# LDBPK_231050 Quinone oxidoreductase-like protein, Leishmania donovani

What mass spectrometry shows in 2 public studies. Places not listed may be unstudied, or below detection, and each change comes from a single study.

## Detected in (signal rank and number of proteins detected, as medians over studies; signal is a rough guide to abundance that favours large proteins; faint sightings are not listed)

- axenic amastigotes	#1400 of 2500 (1 study)
- cultured cells	#2900 of 5800 (2 studies, 2700 to 3000)

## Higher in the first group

- Leishmania donovani ornithine decarboxylase deletion (del-odc) promastigotes | 48 h putrescine starvation vs putrescine-supplemented 0 h | 1.4x (n=3)
- Leishmania donovani spermidine synthase deletion (del-spdsyn) promastigotes | 48 h spermidine starvation vs spermidine-supplemented 0 h | 1.4x (n=3)